Caenorhabditis elegans top-1 – DNA topoisomerase 1 [O17966]

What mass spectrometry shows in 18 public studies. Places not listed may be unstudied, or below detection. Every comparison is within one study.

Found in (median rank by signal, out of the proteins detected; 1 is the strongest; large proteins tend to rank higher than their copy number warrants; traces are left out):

young adult: rank 1200 of 5200 (2 studies, 900 to 1500)
gonad: rank 1200 of 2500 (1 study)
L4 larva: rank 1900 of 6000 (1 study)
whole animal: rank 1900 of 5000 (3 studies, 1600 to 2300)
whole body: rank 2100 of 5300 (4 studies, 1400 to 3500)
whole organism: rank 1900 of 4500 (5 studies, 1800 to 2700)
larva: rank 2200 of 3300 (1 study)

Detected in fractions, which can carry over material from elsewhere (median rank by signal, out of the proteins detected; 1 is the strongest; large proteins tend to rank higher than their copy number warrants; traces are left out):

L4 larva, mitochondria: rank 940 of 5900 (1 study)
whole animal, insoluble fraction: rank 1000 of 3900 (1 study)

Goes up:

insoluble protein aggregates from Caenorhabditis elegans | day 6 vs day 0, wild type | 2.1x (n=3)
whole Caenorhabditis elegans worms | ufd-3 mutant vs wild type | 1.9x (n=3)

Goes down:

whole adult C. elegans worms | day 5 vs day 1 of adulthood, wild type | 6.8x (n=4)

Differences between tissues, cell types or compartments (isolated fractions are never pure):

Caenorhabditis elegans | gonad vs intestine, tissue pooled from five worms | 2.8x higher (n=4)